At5g58480 (Glucan endo-1,3-beta-glucosidase 9) in Arabidopsis thaliana

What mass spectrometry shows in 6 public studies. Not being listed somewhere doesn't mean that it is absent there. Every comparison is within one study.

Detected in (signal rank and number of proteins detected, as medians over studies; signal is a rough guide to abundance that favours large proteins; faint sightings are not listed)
  whole plant [rank 3400 of 10000 (1 study)]
  seed [rank 3100 of 7800 (1 study)]
  root [rank 3000 of 7100 (2 studies, 1600 to 4400)]

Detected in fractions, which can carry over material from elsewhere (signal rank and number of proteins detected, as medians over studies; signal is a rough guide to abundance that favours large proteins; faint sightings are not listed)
  cultured cells, clathrin-coated vesicles [rank 320 of 3400 (1 study)]
  root, plasma membrane [rank 1300 of 4800 (1 study)]